## Equus caballus GLA – Alpha-galactosidase

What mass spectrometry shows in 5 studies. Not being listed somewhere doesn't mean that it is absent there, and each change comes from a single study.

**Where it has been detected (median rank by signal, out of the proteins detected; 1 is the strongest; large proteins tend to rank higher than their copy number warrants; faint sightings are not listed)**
• seminal plasma | rank 210 of 550 (1 study)
• deep digital flexor tendon | rank 610 of 3900 (1 study)
• common digital extensor tendon | rank 600 of 3800 (1 study)
• superficial digital flexor tendon | rank 690 of 4600 (1 study)
• articular cartilage | rank 980 of 3000 (1 study)
• myofibroblasts | rank 1100 of 3200 (1 study)
• left atrium | rank 1600 of 3100 (1 study)
• right atrium | rank 1900 of 3000 (1 study)